# SAXO3, Stabilizer of axonemal microtubules 3 in Homo sapiens [A0A1B0GTJ6]

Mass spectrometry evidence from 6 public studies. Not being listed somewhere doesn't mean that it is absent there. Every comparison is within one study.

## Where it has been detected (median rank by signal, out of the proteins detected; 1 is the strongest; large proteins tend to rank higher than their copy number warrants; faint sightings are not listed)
  sperm [rank 890 of 2600 (5 studies, 480 to 3100)]

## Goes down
  human KOLF2.1J iPSCs differentiated into neurons in culture; day 7 of neuronal differentiation vs undifferentiated iPSCs: 1.7× (n=5)
  human KOLF2.1J iPSCs differentiated into neurons in culture; day 10 of neuronal differentiation vs undifferentiated iPSCs: 1.9× (n=5)
  human KOLF2.1J iPSCs differentiated into neurons in culture; day 14 of neuronal differentiation vs undifferentiated iPSCs: 2.3× (n=5)
  human KOLF2.1J iPSCs differentiated into neurons in culture; day 21 of neuronal differentiation vs undifferentiated iPSCs: 2.4× (n=5)
  human KOLF2.1J iPSCs differentiated into neurons in culture; day 28 of neuronal differentiation vs undifferentiated iPSCs: 2.8× (n=5)